Bos taurus LYAR Ly1 antibody reactive

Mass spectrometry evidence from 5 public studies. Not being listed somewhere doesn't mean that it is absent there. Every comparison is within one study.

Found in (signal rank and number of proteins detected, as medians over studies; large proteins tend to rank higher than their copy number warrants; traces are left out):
MDBK cells (Bos taurus with Caprine alphaherpesvirus 1) | #780 of 3100 (1 study)
MDBK cells | #890 of 3100 (1 study)
myoblasts | #1500 of 4800 (1 study)
blastocyst | #1300 of 2200 (2 studies, 1000 to 1600)
testis | #2200 of 4400 (1 study)

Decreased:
conventional differentiation medium vs undifferentiated myoblasts in myoblast medium, in primary bovine myoblast lines derived from skeletal muscle and expanded in culture: 2x (n=2)